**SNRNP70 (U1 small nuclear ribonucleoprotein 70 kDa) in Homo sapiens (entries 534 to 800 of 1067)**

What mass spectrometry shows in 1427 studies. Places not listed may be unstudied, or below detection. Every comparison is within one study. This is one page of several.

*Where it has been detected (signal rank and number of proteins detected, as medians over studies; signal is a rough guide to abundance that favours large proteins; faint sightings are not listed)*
• hTERT RPE-1 cells	#1000 of 7100 (3 studies, 690 to 1800)
• cultured breast cell line	#1000 of 6900 (1 study)
• fibroblasts	#950 of 5700 (6 studies, 240 to 2100)
• AsPC-1 cells	#790 of 4000 (3 studies, 660 to 800)
• Mast97 cells	#1200 of 8700 (1 study)
• iPSC-derived cardioids	#850 of 4600 (1 study)
• patient-derived glioblastoma cells	#800 of 4100 (1 study)
• H460 cells	#870 of 4800 (2 studies, 480 to 1300)
• iPSC-derived midbrain dopaminergic neurons	#1000 of 6800 (2 studies, 750 to 1300)
• MAST109 cells	#1200 of 8700 (1 study)
• dentate gyrus	#890 of 4900 (1 study)
• WPMY-1 cells	#710 of 3100 (1 study)
• CuFi-5 cells	#780 of 3700 (1 study)
• gastric tumor tissue	#500 of 1500 (1 study)
• lymphoblastoid cells	#790 of 3600 (2 studies, 590 to 980)
• kidney organoids	#820 of 3800 (2 studies, 360 to 1300)
• Caki-1 cells	#700 of 2800 (2 studies, 540 to 850)
• H226 cells	#740 of 3100 (1 study)
• OMM2.5 cells	#770 of 3400 (1 study)
• SK-BR-3 cells	#990 of 5600 (3 studies, 680 to 2000)
• Huh-7 Lunet cells	#690 of 2700 (1 study)
• lung airway cells	#510 of 1500 (1 study)
• patient-derived tumoroids	#1100 of 6600 (1 study)
• LGG275 astrocytoma cells	#970 of 5300 (1 study)
• RC-K8 cells	#1200 of 7800 (1 study)
• articular chondrocytes	#1100 of 7200 (1 study)
• Hs 766T cells	#660 of 2400 (2 studies, 520 to 800)
• HL-60 cells	#830 of 3800 (5 studies, 370 to 2300)
• keratinocytes	#870 of 4100 (6 studies, 530 to 1100)
• pheochromocytoma cells	#820 of 3600 (1 study)
• HBEC3-KT cells	#930 of 4600 (1 study)
• MO3.13 cells	#590 of 1800 (4 studies, 240 to 1500)
• synovial fibroblasts	#870 of 4100 (2 studies, 290 to 1500)
• colon	#900 of 4300 (7 studies, 170 to 1700)
• iPSC-derived cardiomyocytes	#940 of 4600 (8 studies, middle half 340 to 1100)
• kidney tubulointerstitium	#1100 of 6800 (1 study)
• pancreatic stellate cells	#720 of 2800 (2 studies, 600 to 850)
• NCI-H1650 cells	#800 of 3300 (1 study)
• gingival epithelial cells	#470 of 1100 (1 study)
• RT-112 cells	#710 of 2600 (2 studies, 510 to 900)
• metastatic pancreatic ductal adenocarcinoma tumor	#1200 of 7000 (1 study)
• HFFF2 cells	#1100 of 6700 (1 study)
• oral squamous cell carcinoma	#950 of 4600 (1 study)
• ReN-derived astrocytes	#680 of 2300 (1 study)
• SNU-387 cells	#1100 of 6300 (2 studies, 490 to 1800)
• microglia	#1200 of 7200 (1 study)
• skin mast cells	#770 of 2900 (1 study)
• CHLA-266 cells	#750 of 2700 (1 study)
• OVCAR-8 cells	#1100 of 6000 (3 studies, 370 to 1200)
• SK-MEL-239 cells	#980 of 4700 (1 study)
• triple-negative breast cancer cells	#680 of 2300 (1 study)
• bone marrow mesenchymal stem cells	#1100 of 5500 (2 studies, 680 to 1500)
• lung tumor	#1000 of 4700 (5 studies, 450 to 1200)
• N/TERT keratinocytes	#1000 of 4700 (1 study)
• cerebral cortex	#1100 of 5500 (5 studies, 440 to 2900)
• H1975 cells	#810 of 3000 (1 study)
• Patu-T cells	#770 of 2800 (1 study)
• stem cell-derived cardiomyocyte aggregates	#940 of 4000 (1 study)
• 786-O cells	#650 of 1900 (2 studies, 530 to 770)
• astrocytes	#940 of 4000 (3 studies, 440 to 1000)
• C3A cells	#880 of 3400 (1 study)
• luminal progenitor cells	#1200 of 5800 (1 study)
• endometrium	#950 of 4000 (1 study)
• low-density neutrophils	#860 of 3200 (1 study)
• meibomian gland carcinoma cells	#930 of 3800 (1 study)
• maternal-fetal contact region	#530 of 1200 (1 study)
• breast	#1200 of 5900 (3 studies, 470 to 2800)
• skeletal muscle organoids	#460 of 920 (1 study)
• AML blasts	#1200 of 5800 (2 studies, 530 to 1800)
• bone marrow mesenchymal stromal cells	#1100 of 4800 (2 studies, 710 to 1400)
• midbrain organoids	#1000 of 4400 (2 studies, 830 to 1200)
• glomeruli	#960 of 3800 (2 studies, 740 to 1200)
• SCC13 cells	#1000 of 4400 (1 study)
• RD cells (Homo sapiens with Enterovirus A71)	#790 of 2600 (1 study)
• KGN cells	#1000 of 4100 (3 studies, 880 to 1200)
• IMR-90 cells	#1400 of 7500 (1 study)
• mature monocyte-derived dendritic cells (Homo sapiens with human herpesvirus 2)	#970 of 3800 (1 study)
• menstrual blood-derived mesenchymal stem cells	#560 of 1300 (1 study)
• granulosa cells	#990 of 4000 (4 studies, 540 to 1600)
• testicular peritubular cells	#800 of 2600 (2 studies, 760 to 830)
• lung	#910 of 3400 (9 studies, middle half 800 to 1400)
• LN-229 cells	#840 of 2900 (1 study)
• trophoblast stem cells	#1100 of 5200 (2 studies, 1100 to 1200)
• monocyte-derived mature dendritic cells (Homo sapiens with Human alphaherpesvirus 2)	#990 of 3900 (1 study)
• ovary	#950 of 3600 (2 studies, 490 to 1400)
• monocytes	#860 of 2900 (4 studies, 690 to 1300)
• bile duct	#840 of 2800 (2 studies, 530 to 1200)
• gastric tumor stroma	#630 of 1500 (1 study)
• monocyte-derived macrophages	#1100 of 5000 (8 studies, middle half 990 to 1200)
• duodenum	#590 of 1300 (2 studies, 510 to 670)
• cardiac microtissue	#930 of 3300 (1 study)
• prostate tumor xenograft	#630 of 1500 (1 study)
• HFF-1 cells (Homo sapiens with Monkeypox virus)	#900 of 3000 (1 study)
• pancreatic islets	#1100 of 4700 (3 studies, 440 to 1100)
• esophagus	#1100 of 4600 (4 studies, 690 to 1400)
• MDA-MB-415 cells	#1000 of 4000 (1 study)
• iPSC-derived microglia	#1100 of 4800 (4 studies, 820 to 1400)
• thoracic aorta	#1400 of 6800 (1 study)
• WI-38 cells	#830 of 2500 (1 study)
• ascending colon	#790 of 2300 (1 study)
• adipose tissue mast cells	#910 of 3000 (1 study)
• UPMD2 cells	#940 of 3200 (1 study)
• circulating osteoprogenitor cells	#890 of 2900 (1 study)
• tumor-associated macrophages	#1100 of 4700 (2 studies, 550 to 1700)
• iPSC-derived macrophages	#1100 of 4500 (4 studies, 850 to 2600)
• liver spheroids	#1300 of 5900 (1 study)
• HFF-1 cells	#1200 of 4700 (4 studies, 630 to 1800)
• blood neutrophils	#990 of 3500 (10 studies, middle half 690 to 1100)
• pancreatic ductal adenocarcinoma xenograft (Homo sapiens with Mus musculus)	#900 of 2800 (1 study)
• trophectoderm stem cells	#940 of 3000 (1 study)
• HCA2 fibroblasts	#760 of 2000 (1 study)
• pancreatic tumor	#1200 of 5100 (4 studies, 1000 to 1500)
• meningioma	#560 of 1100 (1 study)
• head and neck squamous cell carcinoma tumor	#1700 of 9200 (1 study)
• intestinal epithelial cell monolayers	#1300 of 5500 (1 study)
• monocyte-derived mature dendritic cells (Homo sapiens with Human alphaherpesvirus 1)	#1100 of 3900 (1 study)
• NCI-H1568 cells	#1500 of 7200 (1 study)
• colorectal tumor	#1100 of 4000 (5 studies, 870 to 2500)
• hippocampal graft (Homo sapiens with Mus musculus)	#1500 of 7600 (1 study)
• neutrophils	#970 of 3100 (4 studies, 320 to 1200)
• olfactory mucosa	#1000 of 3300 (1 study)
• dermal fibroblasts	#1300 of 5300 (10 studies, middle half 930 to 1500)
• HGEK-16 gingival keratinocytes (Homo sapiens with Aggregatibacter actinomycetemcomitans)	#1000 of 3300 (1 study)
• dental pulp stem cells	#1200 of 4400 (1 study)
• thyroid	#780 of 1900 (2 studies, 370 to 1200)
• iPSC-derived neural stem cells (Homo sapiens with Zika virus)	#690 of 1500 (1 study)
• skin fibroblasts	#1100 of 3900 (8 studies, middle half 1000 to 1500)
• H292 cells	#730 of 1700 (1 study)
• blastocyst	#1400 of 5800 (1 study)
• monocyte-derived mature dendritic cells	#1100 of 3900 (1 study)
• iPSC-derived neural stem cells	#700 of 1500 (1 study)
• teratoma	#1100 of 3400 (1 study)
• hepatocytes	#1100 of 3500 (7 studies, 860 to 2000)
• myoblasts	#1100 of 3400 (1 study)
• colon organoids	#1100 of 3300 (3 studies, 240 to 2100)
• myoblasts (Homo sapiens with Zika virus)	#1100 of 3300 (1 study)
• mammary xenograft tumor (Homo sapiens with Mus musculus)	#1700 of 8100 (1 study)
• UPMM3 cells	#1100 of 3200 (1 study)
• skin-derived mast cells	#1200 of 4100 (1 study)
• pancreatic tumor epithelium	#1100 of 3200 (1 study)
• interventricular septum	#1400 of 5400 (1 study)
• thyroid gland	#1200 of 4100 (2 studies, 550 to 1900)
• lung microvascular endothelial cells	#1300 of 4600 (1 study)
• BT12 cells	#910 of 2400 (1 study)
• retinal pigment epithelium	#1600 of 7100 (1 study)
• HGEK-16 gingival keratinocytes	#1100 of 3100 (1 study)
• skin organoid epidermis	#1600 of 7100 (1 study)
• pancreas	#1100 of 3600 (6 studies, 360 to 1300)
• perirhinal cortex	#1300 of 4900 (1 study)
• osteoblasts	#1600 of 7100 (1 study)
• HGEK-16 gingival keratinocytes (Homo sapiens with Aggregatibacter aphrophilus)	#1100 of 3300 (1 study)
• SCaBER cells	#1400 of 5400 (1 study)
• myospheres	#960 of 2500 (1 study)
• mature monocyte-derived dendritic cells	#1200 of 3800 (1 study)
• cerebellum	#1200 of 3700 (4 studies, 320 to 1600)
• MDA-MB-231-LM2 cells	#1500 of 5600 (1 study)
• kidney	#1200 of 3900 (5 studies, 630 to 2400)
• prefrontal cortex	#1800 of 8500 (1 study)
• endometrial organoids	#630 of 1100 (1 study)
• myotubes	#1200 of 3700 (2 studies, 1000 to 1400)
• mature monocyte-derived dendritic cells (Homo sapiens with human herpesvirus 1)	#1200 of 3800 (1 study)
• skin dermal-epidermal junction	#600 of 920 (1 study)
• brain	#1400 of 5100 (3 studies, 590 to 1400)
• high-grade glioma	#1200 of 3500 (2 studies, 820 to 1500)
• HFE cells	#800 of 1700 (1 study)
• iPSC-derived neural stem cells (Homo sapiens with Dengue virus)	#760 of 1500 (1 study)
• adrenal gland	#1600 of 6300 (3 studies, 400 to 2300)
• kidney cortex	#1200 of 3600 (2 studies, 650 to 1700)
• colon mucosa	#1200 of 3700 (4 studies, 1100 to 1500)
• iPSC-derived skeletal muscle cells	#680 of 1200 (1 study)
• skeletal muscle	#1200 of 3600 (4 studies, 800 to 2400)
• monocyte-derived dendritic cells	#920 of 2100 (1 study)
• 92-1 cells	#1100 of 2900 (1 study)
• HGEK-16 gingival keratinocytes (Homo sapiens with Aggregatibacter aphrophilus with Aggregatibacter actinomycetemcomitans)	#1200 of 3300 (1 study)
• ileum	#1200 of 3500 (1 study)
• HCC1937 cells	#1300 of 4100 (1 study)
• gingival fibroblasts (Homo sapiens with Human alphaherpesvirus 1)	#1500 of 5200 (1 study)
• intestinal organoid monolayers (Homo sapiens with microbial community)	#1600 of 6300 (1 study)
• small airway	#1100 of 2600 (1 study)
• glioblastoma tumor	#1200 of 3100 (1 study)
• MKN cells	#980 of 2200 (1 study)
• LX-2 cells	#1800 of 7300 (2 studies, 620 to 2900)
• air-liquid interface bronchial epithelial cultures (Homo sapiens with Rhinovirus C)	#910 of 1900 (1 study)
• pancreatic ductal adenocarcinoma cells	#790 of 1400 (1 study)
• OCI-Ly1 cells	#1900 of 7900 (1 study)
• C-33 A cells	#790 of 1400 (1 study)
• QH cells	#1300 of 3500 (1 study)
• mammary epithelial and breast cancer cell lines	#1400 of 4300 (1 study)
• cytotrophoblast progenitor cells	#1200 of 2900 (1 study)
• cardiac fibroblasts	#1200 of 3200 (2 studies, 1200 to 1300)
• skin	#1300 of 3400 (9 studies, middle half 1000 to 1500)
• intestine	#1100 of 2400 (2 studies, 970 to 1200)
• honeycomb cyst airway	#1300 of 3500 (1 study)
• D283 Med cells	#2200 of 9600 (1 study)
• podocytes	#1200 of 2700 (2 studies, 720 to 1600)
• epithelium overlying fibroblastic foci	#1100 of 2500 (1 study)
• heart left ventricle	#1900 of 6800 (2 studies, 1500 to 2300)
• NUGC cells	#1100 of 2200 (1 study)
• monocytes (Homo sapiens with Zika virus)	#1200 of 2800 (1 study)
• alveolar type 2 epithelial cells	#1200 of 2600 (1 study)
• cultured adipocytes	#1800 of 6000 (1 study)
• intervertebral disc (Homo sapiens with Mycobacterium tuberculosis)	#880 of 1400 (1 study)
• cardiac organoids	#1700 of 5200 (2 studies, 970 to 2400)
• liver	#1600 of 4800 (18 studies, middle half 1200 to 1900)
• myocardium	#1300 of 2800 (1 study)
• glomerulus	#1000 of 1900 (3 studies, 800 to 1100)
• esophageal epithelium	#1200 of 2500 (1 study)
• distal colon	#940 of 1600 (1 study)
• right atrium	#1700 of 5200 (2 studies, 1300 to 2200)
• olfactory bulb	#1400 of 3300 (1 study)
• subcutaneous adipose tissue	#1700 of 4800 (2 studies, 1200 to 2100)
• germinal vesicle oocytes	#1900 of 6000 (1 study)
• SiHa cells	#920 of 1400 (1 study)
• trigeminal ganglion	#1200 of 2300 (1 study)
• proximal colon	#960 of 1600 (1 study)
• intracellular in epithelial cells (Pseudomonas aeruginosa with Homo sapiens)	#1600 of 4200 (1 study)
• CA1 region of hippocampus	#1800 of 5300 (1 study)
• foreskin fibroblasts	#1400 of 3000 (3 studies, 740 to 1400)
• Tig120 fibroblasts	#1500 of 3500 (1 study)
• mature scar	#960 of 1400 (1 study)
• epithelial cells	#1400 of 2900 (1 study)
• SU-DIPGXIII cells	#1300 of 2600 (1 study)
• epidermis of skin equivalent	#1600 of 3700 (1 study)
• hepatocyte spheroids	#1500 of 3400 (2 studies)
• terminal ileum	#1000 of 1500 (1 study)
• HepaRG cells	#1200 of 2300 (2 studies, 1100 to 1400)
• low-grade serous ovarian cancer cells	#1500 of 3400 (1 study)
• lung alveoli	#1100 of 1700 (1 study)
• UPMM2 cells	#1400 of 3000 (1 study)
• paraganglioma	#1600 of 3500 (1 study)
• urinary bladder	#1800 of 4600 (1 study)
• brown adipocytes	#1500 of 3100 (1 study)
• premotor cortex	#1700 of 3700 (1 study)
• carotid atherosclerotic plaque	#1900 of 4400 (1 study)
• SGBS preadipocytes	#1500 of 2600 (1 study)
• heart	#1900 of 4200 (3 studies, 1300 to 1900)
• entorhinal cortex	#2000 of 4800 (1 study)
• RERF-LC-KJ cells	#1600 of 3300 (1 study)
• thrombus	#1400 of 2300 (1 study)
• brainstem	#1900 of 4000 (1 study)
• tear fluid	#1700 of 3200 (2 studies, 1400 to 2100)
• left ventricle	#2300 of 5600 (4 studies, 1300 to 4300)
• skeletal muscle myotubes	#1800 of 3400 (2 studies, 1500 to 2100)
• nasal mucosa	#1900 of 4000 (1 study)
• left atrium	#2200 of 5300 (1 study)
• mitral valve	#1700 of 3000 (1 study)
• tumor interstitial fluid	#1500 of 2200 (1 study)
• aortic valve	#1900 of 3800 (1 study)
• femoral artery	#1900 of 3600 (1 study)
• pancreatic cancer cell lines	#1900 of 3500 (1 study)
• anus	#1600 of 2600 (1 study)
• substantia nigra	#2300 of 5000 (2 studies, 1800 to 2800)
• uterine fluid	#1600 of 2400 (1 study)
• macrophages	#2000 of 3600 (2 studies, 1900 to 2000)
• stratum corneum	#2000 of 3500 (1 study)
• dorsolateral prefrontal cortex	#1800 of 2800 (1 study)
• sensorimotor cortex	#1900 of 3200 (1 study)
• hippocampus	#2200 of 4200 (3 studies, 1500 to 2400)
• right atrial appendage	#2100 of 3900 (1 study)
• adipocytes	#2100 of 3700 (2 studies, 1500 to 2600)
• bone marrow stromal stem cells	#2100 of 3700 (1 study)
• occipital cortex	#2100 of 3800 (1 study)
• anterior lens capsule	#2600 of 5500 (1 study)
• jejunal enteroids	#2900 of 6700 (1 study)
• kidney tubules	#2500 of 5000 (1 study)
• pleura	#2700 of 5500 (1 study)
• temporal cortex	#2700 of 5300 (1 study)